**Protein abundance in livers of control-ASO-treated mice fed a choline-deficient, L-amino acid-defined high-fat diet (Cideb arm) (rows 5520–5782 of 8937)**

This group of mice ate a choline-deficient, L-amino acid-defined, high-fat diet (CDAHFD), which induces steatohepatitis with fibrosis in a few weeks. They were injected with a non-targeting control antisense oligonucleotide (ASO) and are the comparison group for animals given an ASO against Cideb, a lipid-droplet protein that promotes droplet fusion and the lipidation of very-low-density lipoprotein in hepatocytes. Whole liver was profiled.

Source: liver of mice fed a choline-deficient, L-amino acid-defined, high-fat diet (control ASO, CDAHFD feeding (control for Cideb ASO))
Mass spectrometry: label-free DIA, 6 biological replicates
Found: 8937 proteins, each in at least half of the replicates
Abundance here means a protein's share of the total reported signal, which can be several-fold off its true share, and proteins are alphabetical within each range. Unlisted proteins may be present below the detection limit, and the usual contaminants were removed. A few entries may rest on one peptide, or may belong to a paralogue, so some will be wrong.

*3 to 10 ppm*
RIKEN cDNA 2310061I04 gene (2310061I04Rik); Alpha/beta hydrolase domain-containing protein 17A (Abhd17a); Active breakpoint cluster region-related protein (Abr); Double-stranded RNA-specific adenosine deaminase (Adar); Adiponectin (Adipoq); Putative adenosylhomocysteinase 3 (Ahcyl2); AFG2-interacting ribosome maturation factor (Airim); Adenylate kinase isoenzyme 6 (Ak6).
UDP-N-acetylglucosamine transferase subunit ALG13 (Alg13); Polyunsaturated fatty acid lipoxygenase ALOX12 (Alox12); Anaphase-promoting complex subunit 13 (Anapc13); Anaphase-promoting complex subunit 4 (Anapc4); Ankyrin repeat and MYND domain-containing protein 2 (Ankmy2); Ankyrin repeat domain-containing protein 13A (Ankrd13a); Amyloid-beta precursor protein (App); Aquaporin-4 (Aqp4).
Arf-GAP with Rho-GAP domain, ANK repeat and PH domain-containing protein 3 (Arap3); Rho GTPase-activating protein 18 (Arhgap18); Rho guanine nucleotide exchange factor (GEF) 11 (Arhgef11); ADP-ribosylation factor-like protein 15 (Arl15); Arf-GAP with SH3 domain, ANK repeat and PH domain-containing protein 1 (Asap1); Atlastin-1 (Atl1); Ataxin-3 (Atxn3); N-acetyllactosaminide beta-1,3-N-acetylglucosaminyltransferase 2 (B3GNT2).
BAG family molecular chaperone regulator 4 (Bag4); Breast cancer anti-estrogen resistance protein 3 homolog (Bcar3); Bridging integrator 3 (Bin3); BCL2/adenovirus E1B 19 kDa protein-interacting protein 2 (Bnip2); Biorientation of chromosomes in cell division protein 1-like 1 (Bod1l); Integrator complex assembly factor BRAT1 (Brat1); Seipin (Bscl2); Caveolin-2 (Cav2).
E3 ubiquitin-protein ligase CBL-B (Cblb); Coiled-coil domain-containing protein 12 (Ccdc12); Monocyte differentiation antigen CD14 (Cd14); SLAM family member 5 (Cd84); Cyclin-dependent kinase 2-associated protein 1 (Cdk2ap1); Cyclin-dependent kinase 4 inhibitor C (Cdkn2c); Properdin (Cfp); Cell growth regulator with RING finger domain protein 1 (Cgrrf1).
Creatine kinase M-type (Ckm); COX assembly mitochondrial protein homolog (Cmc1); Calponin-1 (Cnn1); CCR4-NOT transcription complex subunit 8 (Cnot8); Death domain-containing protein CRADD (Cradd); Cartilage-associated protein (Crtap); Cytoplasmic FMR1-interacting protein 2 (Cyfip2); D-2-hydroxyglutarate dehydrogenase, mitochondrial (D2hgdh).
Death-associated protein kinase 2 (Dapk2); DCN1-like protein 5 (Dcun1d5); DENN domain-containing protein 1A (Dennd1a); DNA methyltransferase 1-associated protein 1 (Dmap1); DmX-like protein 1 (Dmxl1); DnaJ homolog subfamily C member 24 (Dnajc24); DNA (cytosine-5)-methyltransferase 1 (Dnmt1); Docking protein 2 (Dok2).
2-(3-amino-3-carboxypropyl)histidine synthase subunit 1 (Dph1); Ribonuclease 3 (Drosha); Dystonin (Dst); tRNA-dihydrouridine(20) synthase [NAD(P)+]-like (Dus2); EEF1A lysine methyltransferase 1 (Eef1akmt1); Eukaryotic translation initiation factor 4E-binding protein 2 (Eif4ebp2); RNA polymerase II elongation factor ELL (Ell); Elongin-A (Eloa).
Very long chain fatty acid elongase 3 (Elovl3); Elongator complex protein 4 (Elp4); General transcription and DNA repair factor IIH helicase/translocase subunit XPB (Ercc3); Endoplasmic reticulum-Golgi intermediate compartment protein 2 (Ergic2); Exosome complex component RRP40 (Exosc3); Exosome complex exonuclease RRP42 (Exosc7); Protein FAM25A (Fam25a); Protein FAM3A (Fam3a).
Fibulin-2 (Fbln2); F-box only protein 30 (Fbxo30); F-box/WD repeat-containing protein 11 (Fbxw11); Protein fem-1 homolog A-A (Fem1aa/Fem1al); FYVE, RhoGEF and PH domain-containing protein 6 (Fgd6); Folylpolyglutamate synthase, mitochondrial (Fpgs); FYN-binding protein 2 (Fyb2); Glial fibrillary acidic protein (Gfap).
Golgi-associated plant pathogenesis-related protein 1 (Glipr2); G patch domain-containing protein 8 (Gpatch8); G-protein coupled receptor 39 (Gpr39); G protein-coupled receptor kinase 6 (Grk6); General transcription factor 3C polypeptide 5 (Gtf3c5); Hepcidin-2 (Hamp2/Hamp); Histone acetyltransferase type B catalytic subunit (Hat1); HECT domain E3 ubiquitin protein ligase 4 (Hectd4).
DNA helicase B (Helb); E3 ISG15--protein ligase Herc6 (Herc6); Heparanase (Hpse); Hyaluronidase-1 (Hyal1); Alpha-L-iduronidase (Idua); Interferon activated gene 207 (Ifi207); Immunoglobulin kappa chain variable 19-93 (Igkv19-93); Immunoglobulin kappa variable 5-48 (Igkv5-48).
U3 small nucleolar ribonucleoprotein protein IMP3 (Imp3); Integrator complex subunit 15 (Ints15); Interleukin-1 receptor-associated kinase 4 (Irak4); Interferon regulatory factor 2-binding protein 1 (Irf2bp1); Kalirin (Kalrn); Lysine-specific demethylase 2A (Kdm2a); Lysine-specific demethylase 3B (Kdm3b); Ladinin-1 (Lad1).
LIM domain-binding protein 1 (Ldb1); Hepatic triacylglycerol lipase (Lipc); G-protein coupled receptor-associated protein LMBRD2 (Lmbrd2); Leucine-rich repeat-containing protein 25 (Lrrc25); E3 ubiquitin-protein ligase LRSAM1 (Lrsam1); U6 snRNA-associated Sm-like protein LSm1 (Lsm1); Protein LTV1 homolog (Ltv1); Lysozyme C-2 (Lyz2/Lyz1).
Microtubule-associated protein 1 light chain 3 alpha (Map1lc3a); Macrophage receptor MARCO (Marco); Protein max (Max); Methyl-CpG-binding domain protein 3 (Mbd3); Mediator of DNA damage checkpoint protein 1 (Mdc1); Mediator of RNA polymerase II transcription subunit 1 (Med1); Mediator of RNA polymerase II transcription subunit 10 (Med10); Mitochondrial dynamics protein MID51 (Mief1).
DNA mismatch repair protein Mlh1 (Mlh1); Matrix metalloproteinase-9 (Mmp9); Multimerin-2 (Mmrn2); CDK-activating kinase assembly factor MAT1 (Mnat1); Double-strand break repair protein MRE11 (Mre11); Maestro heat-like repeat-containing protein family member 1 (Mroh1); Large ribosomal subunit protein uL23m (Mrpl23); DNA mismatch repair protein Msh2 (Msh2).
Methionyl-tRNA formyltransferase, mitochondrial (Mtfmt); Phosphatidylinositol-3,5-bisphosphate 3-phosphatase MTMR2 (Mtmr2); Unconventional myosin-Vb (Myo5b); N-alpha-acetyltransferase 80 (Naa80); Negative elongation factor E (Nelfe); Nipped-B-like protein (Nipbl); Nucleoside diphosphate kinase homolog 7 (Nme7); Nucleolar protein 14 (Nop14).
Nuclear receptor subfamily 2 group F member 6 (Nr2f6); Neuropilin-1 (Nrp1); 7-methylguanosine phosphate-specific 5'-nucleotidase (Nt5c3b); Nucleoside diphosphate-linked moiety X motif 6 (Nudt6); Nuclear valosin-containing protein-like (Nvl); 2'-5'-oligoadenylate synthase 3 (Oas3); Hepatocyte nuclear factor 6 (Onecut1/Onecut3/Onecut2); OTU domain-containing protein 7B (Otud7b).
Prolyl 4-hydroxylase subunit alpha-2 (P4ha2); Phosphofurin acidic cluster sorting protein 2 (Pacs2); Paralemmin-1 (Palm); InaD-like protein (Patj); Protein PAXX (Paxx); Pre-mRNA cleavage complex 2 protein Pcf11 (Pcf11); Myomegalin (Pde4dip); 6-phosphofructo-2-kinase/fructose-2,6-bisphosphatase 2 (Pfkfb2).
Phosphoglucomutase-like protein 5 (Pgm5); CDP-diacylglycerol--glycerol-3-phosphate 3-phosphatidyltransferase, mitochondrial (Pgs1); Phosphatidylinositol 4-kinase type 2-beta (Pi4k2b); 1-phosphatidylinositol 3-phosphate 5-kinase (Pikfyve); Perilipin-4 (Plin4); Plexin-C1 (Plxnc1); DNA-directed RNA polymerase I subunit RPA1 (Polr1a); DNA-directed RNA polymerases I and III subunit RPAC2 (Polr1d).
Protein phosphatase 1 regulatory subunit 3B (Ppp1r3b); Proteoglycan 4 (Prg4); Endothelial protein C receptor (Procr); Mitochondrial ribonuclease P catalytic subunit (Prorp); Serine/threonine-protein kinase PRP4 homolog (Prp4k); Putative peptidyl-tRNA hydrolase PTRHD1 (Ptrhd1); Pyridine nucleotide-disulfide oxidoreductase domain-containing protein 2 (Pyroxd2); Sulfhydryl oxidase 2 (Qsox2).
Queuine tRNA-ribosyltransferase accessory subunit 2 (Qtrt2); RAS protein activator like 2 (Rasal2); RB1-inducible coiled-coil protein 1 (Rb1cc1); RanBP-type and C3HC4-type zinc finger-containing protein 1 (Rbck1); RNA-binding protein 42 (Rbm42); RNA binding motif protein 6 (Rbm6); Roquin-1 (Rc3h1); RCC1-like G exchanging factor-like protein (Rcc1l).
Proto-oncogene c-Rel (Rel); RNA exonuclease 4 (Rexo4); Replication factor C subunit 1 (Rfc1); Guanine nucleotide exchange factor subunit RIC1 (Ric1); Serine/threonine-protein kinase RIO1 (Riok1); Ribonuclease H2 subunit A (Rnaseh2a); RING finger protein 141 (Rnf141); Ribonuclease P protein subunit p40 (Rpp40).
Ribosomal RNA processing protein 1 homolog A (Rrp1); RRP15-like protein (Rrp15); Ribosomal RNA-processing protein 7 homolog A (Rrp7a); Reticulon-1 (Rtn1); Protein SAAL1 (Saal1); SAP30-binding protein (Sap30bp); SAM and SH3 domain-containing protein 3 (Sash3); Syndecan-1 (Sdc1).
Stromal cell-derived factor 2 (Sdf2); Succinate dehydrogenase assembly factor 2, mitochondrial (Sdhaf2); Sentrin-specific protease 3 (Senp3); Delta-sarcoglycan (Sgcd); SH3 and PX domain-containing protein 2A (Sh3pxd2a); Sodium/bile acid cotransporter 5 (Slc10a5); Sodium-dependent phosphate transporter 2 (Slc20a2); Solute carrier family 22 member 3 (Slc22a3).
Solute carrier family 25 member 44 (Slc25a44); Glucose-6-phosphate exchanger SLC37A2 (Slc37a2); Proton-coupled folate transporter (Slc46a1); Sodium/hydrogen exchanger 6 (Slc9a6); SWI/SNF-related matrix-associated actin-dependent regulator of chromatin subfamily A containing DEAD/H box 1 (Smarcad1); Structural maintenance of chromosomes protein 4 (Smc4); Guanine nucleotide exchange protein SMCR8 (Smcr8); Serine/threonine-protein kinase SMG1 (Smg1).
Small integral membrane protein 14 (Smim14); Small integral membrane protein 8 (Smim8); Single-strand selective monofunctional uracil DNA glycosylase (Smug1); Sorting nexin-10 (Snx10); Sterol O-acyltransferase 1 (Soat1); Son of sevenless homolog 1 (Sos1/Sos2); Ankyrin repeat domain-containing protein SOWAHC (Sowahc); Transcription factor Sp1 (Sp1).
SRSF protein kinase 2 (Srpk2); StAR-related lipid transfer protein 13 (Stard13); Synaptotagmin-1 (Syt1/Syt2); E3 ubiquitin-protein ligase synoviolin (Syvn1); Transforming acidic coiled-coil-containing protein 2 (Tacc2); Serine/threonine-protein kinase TAO1 (Taok1); Serine/threonine-protein kinase TBK1 (Tbk1); T-cell activation inhibitor, mitochondrial (TCAIM).
Thy-1 membrane glycoprotein (Thy1); TRAF-interacting protein with FHA domain-containing protein A (Tifa); Mitochondrial import inner membrane translocase subunit Tim10 (Timm10); Mitochondrial import inner membrane translocase subunit Tim10 B (Timm10b); Toll-like receptor 2 (Tlr2); Transmembrane protein 209 (Tmem209); Mechanosensitive cation channel TMEM63B (Tmem63b); Transmembrane protein 87B (Tmem87b).
TATA element modulatory factor (Tmf1); TOM1-like protein 1 (Tom1l1); TP53-binding protein 1 (Tp53bp1); Apoptosis-stimulating of p53 protein 2 (Tp53bp2); Tumor protein p63-regulated gene 1-like protein (Tprg1l); Protein-tyrosine sulfotransferase 2 (Tpst2); Translocating chain-associated membrane protein 2 (Tram2); E3 ubiquitin-protein ligase TRIM32 (Trim32).
Pachytene checkpoint protein 2 homolog (Trip13); tRNA dimethylallyltransferase (Trit1); tRNA (guanine(10)-N(2))-methyltransferase TRMT11 (Trmt11); tRNA selenocysteine 1-associated protein 1 (Trnau1ap); Short transient receptor potential channel 4-associated protein (Trpc4ap); Pseudouridylate synthase TRUB1 (Trub1); Tuberin (Tsc2); Tetraspanin-14 (Tspan14).
18S rRNA aminocarboxypropyltransferase (Tsr3); Tetratricopeptide repeat protein 33 (Ttc33); Ubiquitin-conjugating enzyme E2 G1 (Ube2g1); Ubiquilin-4 (Ubqln4); Ubiquitin-conjugating enzyme E2 variant 3 (Uevld); Small subunit processome component 20 homolog (Utp20); Spermatogenesis-defective protein 39 homolog (Vipas39); Vacuolar protein sorting-associated protein 37A (Vps37a).
Vacuolar protein sorting-associated protein 54 (Vps54); WW domain-containing adapter protein with coiled-coil (Wac); WW domain-binding protein 4 (Wbp4); GATOR2 complex protein WDR24 (Wdr24); DNA repair protein XRCC1 (Xrcc1); Zinc finger protein 871 (Zfp871); Zinc finger TRAF-type-containing protein 1 (Zftraf1).